DECR1 2,4-dienoyl-CoA reductase [(3E)-enoyl-CoA-producing], mitochondrial in Homo sapiens (entries 1 to 248 of 1241)

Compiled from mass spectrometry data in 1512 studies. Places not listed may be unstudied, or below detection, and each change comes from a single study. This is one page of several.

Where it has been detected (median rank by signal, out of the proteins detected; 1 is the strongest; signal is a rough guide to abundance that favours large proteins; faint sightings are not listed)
primary hepatocytes: rank 34 of 4900 (3 studies, 34 to 88)
hepatocyte spheroids: rank 37 of 3200 (3 studies, 22 to 68)
left ventricle: rank 64 of 5000 (5 studies, 32 to 170)
cultured adipocytes: rank 70 of 6000 (1 study)
right ventricle myocardium: rank 47 of 2600 (1 study)
prostate tumor orthograft (Homo sapiens with Mus musculus): rank 55 of 3000 (1 study)
heart left ventricle: rank 59 of 3100 (5 studies, 48 to 100)
mammary xenograft tumor (Homo sapiens with Mus musculus): rank 100 of 8100 (1 study)
liver: rank 78 of 4700 (21 studies, middle half 56 to 120)
HepaRG cells: rank 58 of 2200 (3 studies, 54 to 80)
adrenal medulla: rank 62 of 2400 (1 study)
hepatocytes: rank 79 of 3500 (7 studies, 46 to 140)
interventricular septum: rank 98 of 5400 (1 study)
myocardium: rank 72 of 2800 (1 study)
right atrium: rank 100 of 5200 (2 studies, 96 to 110)
left atrium: rank 110 of 5300 (1 study)
left ventricle myocardium: rank 76 of 2700 (3 studies, 33 to 89)
LGG275 astrocytoma cells: rank 110 of 5300 (1 study)
right atrial appendage: rank 110 of 3900 (1 study)
kidney tubules: rank 130 of 5000 (1 study)
heart: rank 90 of 2400 (6 studies, 31 to 180)
kidney tubulointerstitium: rank 160 of 6800 (1 study)
occipital artery: rank 130 of 4200 (1 study)
iPSC-derived neural stem cells: rank 77 of 1500 (1 study)
THP-1 macrophages (Homo sapiens with Vaccinia virus): rank 170 of 7200 (1 study)
liver spheroids: rank 120 of 3700 (2 studies, 98 to 150)
colon goblet cells: rank 170 of 6800 (1 study)
sperm: rank 110 of 2600 (9 studies, middle half 68 to 160)
jejunal enterocytes: rank 180 of 6200 (1 study)
KM12SM cells: rank 190 of 6700 (1 study)
NCI-H660 cells: rank 230 of 9500 (1 study)
iPSC-derived neural stem cells (Homo sapiens with Zika virus): rank 93 of 1500 (1 study)
brown adipocytes: rank 140 of 3100 (1 study)
kidney: rank 130 of 2700 (10 studies, middle half 92 to 180)
chronic lymphocytic leukemia cells: rank 160 of 3800 (3 studies, 70 to 190)
bile duct: rank 170 of 4600 (1 study)
soleus muscle: rank 170 of 4700 (2 studies, 140 to 210)
differentiated neurons: rank 160 of 3200 (1 study)
liver microtissues: rank 100 of 1300 (1 study)
kidney cortex: rank 200 of 4600 (2 studies, 110 to 280)
SK-BR-3 cells: rank 220 of 5600 (3 studies, 35 to 490)
iPSC-derived neural stem cells (Homo sapiens with Dengue virus): rank 110 of 1500 (1 study)
granulosa cells: rank 180 of 4000 (4 studies, 140 to 260)
451Lu cells: rank 180 of 4000 (1 study)
temporal artery: rank 200 of 4200 (1 study)
NCI-H292 cells: rank 140 of 2000 (1 study)
D283 Med cells: rank 300 of 9600 (1 study)
adrenal gland: rank 250 of 6300 (3 studies, 160 to 410)
CD4+CCR6+ T cells: rank 230 of 5000 (1 study)
transplanted colon organoids: rank 230 of 4700 (1 study)
patient-derived tumoroids: rank 270 of 6600 (1 study)
KG-1 cells: rank 260 of 6000 (1 study)
proximal tubular epithelial cells: rank 270 of 6400 (1 study)
LP-1 cells: rank 310 of 8100 (1 study)
iPSC-derived astrocytes: rank 290 of 6800 (4 studies, 190 to 620)
exocrine pancreas: rank 270 of 5800 (2 studies, 120 to 420)
bone marrow plasma cells: rank 250 of 4900 (2 studies, 190 to 310)
gingival epithelial cells: rank 120 of 1100 (1 study)
colorectal adenoma: rank 270 of 5200 (2 studies, 250 to 280)
liver metastasis: rank 310 of 7000 (1 study)
pericytes: rank 300 of 6500 (1 study)
iPSC-derived microglia: rank 260 of 4800 (4 studies, 240 to 340)
low-grade serous ovarian carcinoma cell lines: rank 280 of 5500 (1 study)
skin-derived mast cells: rank 240 of 4100 (1 study)
pancreatic duct-like organoids: rank 270 of 5200 (2 studies, 210 to 340)
vertebra bone marrow: rank 280 of 5400 (1 study)
type 1 skeletal muscle fibers: rank 170 of 1900 (1 study)
lung adenocarcinoma cells: rank 300 of 5600 (3 studies, 200 to 570)
thoracic aorta: rank 340 of 6800 (1 study)
testis: rank 260 of 3900 (2 studies, 250 to 280)
mobilized peripheral blood CD34+ cells: rank 390 of 8300 (1 study)
endometrium: rank 270 of 4000 (1 study)
NCI-H2030 cells: rank 320 of 5600 (2 studies, 230 to 420)
prostate cancer organoids: rank 360 of 7100 (1 study)
KM12C cells: rank 360 of 6800 (1 study)
memory T cells: rank 320 of 5500 (1 study)
muscle-tendon tissue: rank 240 of 3000 (1 study)
THP-1 cells (Homo sapiens with Mycobacterium marinum): rank 250 of 3100 (1 study)
MOLM-13 cells: rank 340 of 5800 (3 studies, 330 to 540)
myospheres: rank 220 of 2500 (1 study)
92-1 cells: rank 250 of 2900 (1 study)
skeletal muscle fibers: rank 210 of 2200 (7 studies, 62 to 340)
pericytes (Homo sapiens with Severe acute respiratory syndrome coronavirus 2): rank 370 of 6500 (1 study)
ReN-derived astrocytes: rank 220 of 2300 (1 study)
left atrial appendage: rank 220 of 2200 (1 study)
UPMD2 cells: rank 260 of 3200 (1 study)
DKFZ-BT40 cells: rank 350 of 5600 (1 study)
N/TERT-1 keratinocytes: rank 390 of 6900 (1 study)
MEG-01 cells: rank 400 of 7300 (2 studies, 81 to 720)
subcutaneous adipose tissue: rank 260 of 3100 (4 studies, 120 to 340)
type 2 skeletal muscle fibers: rank 210 of 1900 (1 study)
THP-1 macrophages: rank 300 of 4000 (10 studies, middle half 280 to 450)
IGROV1 cells: rank 350 of 5200 (1 study)
iPSC-derived macrophages: rank 330 of 4500 (4 studies, 130 to 930)
induced hepatocytes: rank 370 of 5900 (1 study)
AML blasts: rank 370 of 5800 (2 studies, 210 to 540)
THP-1 cells (Homo sapiens with Semliki Forest virus): rank 350 of 4900 (1 study)
pericytes (Homo sapiens with Human immunodeficiency virus 1 with Severe acute respiratory syndrome coronavirus 2): rank 400 of 6500 (1 study)
monocyte-derived mature dendritic cells (Homo sapiens with Human alphaherpesvirus 1): rank 320 of 3900 (1 study)
luminal progenitor cells: rank 390 of 5800 (1 study)
cardiac organoids: rank 370 of 5200 (2 studies, 180 to 560)
Hep3B2.1-7 cells: rank 420 of 6600 (1 study)
BT-474 cells: rank 390 of 5800 (4 studies, 350 to 810)
mature monocyte-derived dendritic cells: rank 320 of 3800 (1 study)
PC-3 cells: rank 390 of 5800 (10 studies, middle half 290 to 500)
naive T cells: rank 380 of 5400 (1 study)
ileum: rank 310 of 3500 (1 study)
jejunal mucosa: rank 420 of 6400 (1 study)
KURAMOCHI cells: rank 370 of 5100 (1 study)
SW1463 cells: rank 480 of 8600 (1 study)
mature monocyte-derived dendritic cells (Homo sapiens with human herpesvirus 1): rank 320 of 3800 (1 study)
skeletal muscle: rank 240 of 2100 (17 studies, middle half 160 to 280)
ileal surface epithelium: rank 170 of 1100 (1 study)
semen: rank 230 of 1800 (1 study)
skin tumor: rank 320 of 3500 (2 studies, 280 to 360)
mature monocyte-derived dendritic cells (Homo sapiens with human herpesvirus 2): rank 330 of 3800 (1 study)
pancreatic ductal adenocarcinoma xenograft (Homo sapiens with Mus musculus): rank 290 of 2800 (1 study)
dentate gyrus: rank 380 of 4900 (1 study)
peripheral blood mononuclear cells: rank 420 of 5900 (5 studies, 130 to 1100)
RH36 cells: rank 360 of 4300 (1 study)
leukemic stem/progenitor cells: rank 490 of 7800 (1 study)
LS180 cells: rank 580 of 11000 (1 study)
iPSC-derived cardiomyocytes: rank 380 of 4600 (8 studies, middle half 310 to 680)
microglia: rank 470 of 7200 (1 study)
Hs 578T cells: rank 420 of 5600 (2 studies, 400 to 440)
KMS-34 cells: rank 390 of 4700 (1 study)
CD34+ hematopoietic stem/progenitor cells: rank 470 of 7000 (1 study)
brain organoids (Homo sapiens with Oropouche virus): rank 410 of 5200 (1 study)
TT cells: rank 510 of 8100 (1 study)
bone marrow: rank 360 of 3800 (2 studies, 340 to 370)
HEL cells: rank 430 of 5500 (1 study)
rectal cancer: rank 360 of 4000 (1 study)
adipocytes: rank 350 of 3700 (2 studies, 190 to 520)
amnion: rank 270 of 2100 (1 study)
MV4-11 cells: rank 470 of 6300 (6 studies, 220 to 890)
peripheral blood AML blasts: rank 440 of 5500 (1 study)
H1944 cells: rank 310 of 2700 (1 study)
pelvis bone marrow: rank 440 of 5500 (1 study)
CD3+ T cells: rank 330 of 3100 (1 study)
skin mast cells: rank 320 of 2900 (1 study)
C3A cells: rank 360 of 3400 (1 study)
JJN-3 cells: rank 560 of 8400 (1 study)
glioblastoma tumor: rank 340 of 3100 (1 study)
OMM2.3 cells: rank 360 of 3300 (1 study)
QH cells: rank 370 of 3500 (1 study)
ovarian carcinoma: rank 410 of 4400 (1 study)
valve interstitial cells: rank 540 of 7600 (1 study)
endothelial colony forming cells: rank 570 of 8300 (1 study)
Ewing sarcoma xenograft tumors (Homo sapiens with Mus musculus): rank 470 of 5600 (1 study)
medulloblastoma: rank 550 of 7700 (2 studies, 470 to 630)
regulatory T cells: rank 350 of 3100 (1 study)
monocyte-derived mature dendritic cells (Homo sapiens with Human alphaherpesvirus 2): rank 390 of 3900 (1 study)
tumor: rank 500 of 6200 (1 study)
HSMM-C3 cells: rank 400 of 4100 (1 study)
pancreas: rank 380 of 3600 (6 studies, 230 to 640)
intestinal organoid monolayers (Homo sapiens with microbial community): rank 510 of 6300 (1 study)
conventional CD4+ T cells: rank 350 of 3000 (1 study)
RS4;11 cells: rank 490 of 5800 (1 study)
lymphoma cell lines: rank 620 of 9100 (1 study)
DKFZ-BT66 cells: rank 490 of 5700 (1 study)
astrocytes (Homo sapiens with Human immunodeficiency virus 1 with Severe acute respiratory syndrome coronavirus 2): rank 490 of 5600 (1 study)
KBM-7 cells: rank 580 of 7500 (1 study)
HEL92.1.7 cells: rank 510 of 5800 (1 study)
skull bone marrow: rank 440 of 4300 (1 study)
astrocytes (Homo sapiens with Severe acute respiratory syndrome coronavirus 2): rank 500 of 5600 (1 study)
small intestine epithelium: rank 200 of 890 (1 study)
CD4+ CAR-T cells: rank 480 of 5100 (1 study)
vertebra: rank 520 of 5700 (1 study)
pancreatic islets: rank 470 of 4700 (3 studies, 330 to 820)
bone marrow-derived mesenchymal stromal cells: rank 180 of 650 (1 study)
fibroblasts (Homo sapiens with Human betaherpesvirus 5): rank 570 of 6900 (1 study)
dorsolateral prefrontal cortex: rank 370 of 2800 (1 study)
SK-N-BE(2) cells: rank 560 of 6600 (2 studies, 480 to 640)
teratoma: rank 400 of 3400 (1 study)
cultured cancer cells: rank 630 of 8300 (1 study)
OCI-AML5 cells: rank 530 of 5900 (1 study)
CD4+ T cells: rank 500 of 5200 (4 studies, 310 to 640)
NB1 cells: rank 640 of 8300 (2 studies, 600 to 680)
monocyte-derived mature dendritic cells: rank 440 of 3900 (1 study)
medulloblastoma tumor: rank 640 of 8300 (1 study)
lung microvascular endothelial cells: rank 480 of 4600 (1 study)
monocytes (Homo sapiens with Zika virus): rank 380 of 2800 (1 study)
HBLAK cells: rank 350 of 2400 (1 study)
OVSAHO cells: rank 500 of 5000 (1 study)
MCF7 cells: rank 460 of 4200 (36 studies, middle half 360 to 790)
THP-1 cells: rank 490 of 4600 (18 studies, middle half 370 to 780)
exocrine pancreas parenchyma: rank 360 of 2500 (1 study)
VL-17A cells: rank 560 of 6100 (1 study)
AsPC-1 cells: rank 450 of 4000 (3 studies, 420 to 1200)
tumor-associated macrophages: rank 490 of 4700 (2 studies, 96 to 880)
colorectal tumor: rank 460 of 4000 (5 studies, 410 to 850)
bone marrow mesenchymal stem cells: rank 460 of 4000 (3 studies, 310 to 1400)
UMRC-2 cells: rank 350 of 2400 (1 study)
gingival fibroblasts (Homo sapiens with Human alphaherpesvirus 1): rank 520 of 5200 (1 study)
synovial membrane: rank 600 of 7000 (1 study)
glioma stem cells: rank 610 of 7000 (3 studies, 520 to 830)
GSC456 glioblastoma stem cells: rank 610 of 7000 (1 study)
KG-1a cells: rank 560 of 6000 (1 study)
alveolar type 2 epithelial cells: rank 370 of 2600 (1 study)
gastric cancer cell lines: rank 630 of 7500 (1 study)
monocyte-derived macrophages: rank 430 of 3400 (11 studies, middle half 170 to 550)
AML cells: rank 560 of 5800 (4 studies, 370 to 710)
pancreatic β-like cell spheroids: rank 360 of 2400 (1 study)
glioblastoma stem cells: rank 400 of 2900 (2 studies, 210 to 580)
SK-N-BE(2)-C cells: rank 500 of 4700 (1 study)
colon mucosa: rank 450 of 3700 (4 studies, 410 to 480)
pleura: rank 550 of 5500 (1 study)
synovial fibroblasts: rank 470 of 4100 (2 studies, 230 to 710)
colon: rank 480 of 4300 (9 studies, middle half 390 to 640)
tubulointerstitium: rank 270 of 1300 (1 study)
skin organoid epidermis: rank 630 of 7100 (1 study)
cardiac microtissue: rank 430 of 3300 (1 study)
H1299 cells: rank 640 of 7300 (3 studies, 440 to 840)
visceral adipose tissue: rank 360 of 2300 (3 studies, 220 to 460)
CD8+ CAR-T cells: rank 600 of 6400 (1 study)
hippocampus: rank 490 of 4100 (4 studies, 440 to 920)
pelvis: rank 560 of 5400 (1 study)
MEL202 R625G-DEG cells: rank 680 of 7900 (1 study)
naive B cells: rank 440 of 3300 (2 studies, 390 to 480)
OPM-2 cells: rank 690 of 8100 (1 study)
adipose tissue mast cells: rank 420 of 3000 (1 study)
olfactory bulb: rank 420 of 3000 (2 studies, 370 to 470)
SET-2 cells: rank 590 of 5900 (1 study)
monocytes: rank 410 of 2900 (4 studies, 280 to 680)
pheochromocytoma cells: rank 460 of 3600 (1 study)
OCI-AML3 cells: rank 500 of 4300 (3 studies, 290 to 730)
terminal ileum: rank 300 of 1500 (1 study)
OCI-AML2 cells: rank 560 of 5200 (2 studies, 430 to 680)
RD cells: rank 680 of 7700 (2 studies, 670 to 680)
craniopharyngioma: rank 460 of 3600 (1 study)
SK-N-BE(2) cells (Homo sapiens with Human alphaherpesvirus 3): rank 580 of 5600 (1 study)
patient-derived glioblastoma cells: rank 500 of 4100 (1 study)
epidermal keratinocytes: rank 420 of 2900 (3 studies, 420 to 490)
hepatic stellate cells: rank 630 of 6400 (1 study)
IMR-90 cells: rank 680 of 7500 (1 study)
motor cortex: rank 440 of 3000 (1 study)
RKO cells: rank 580 of 5200 (9 studies, middle half 470 to 700)
macrophages: rank 480 of 3600 (2 studies, 460 to 510)
CuFi-5 cells: rank 480 of 3700 (1 study)
LS174T cells: rank 550 of 4700 (2 studies, 500 to 610)
air-liquid interface bronchial epithelial cultures (Homo sapiens with Rhinovirus C): rank 350 of 1900 (1 study)
MCF10A cells: rank 470 of 3400 (11 studies, middle half 320 to 550)
breast: rank 530 of 4200 (4 studies, 320 to 570)
brainstem: rank 520 of 4000 (1 study)
peripheral blood leukemia cells: rank 610 of 5600 (3 studies, 400 to 720)
placental villi: rank 460 of 3200 (1 study)
prostate: rank 410 of 2500 (3 studies, 300 to 830)
limbal epithelial stem cells: rank 520 of 4100 (1 study)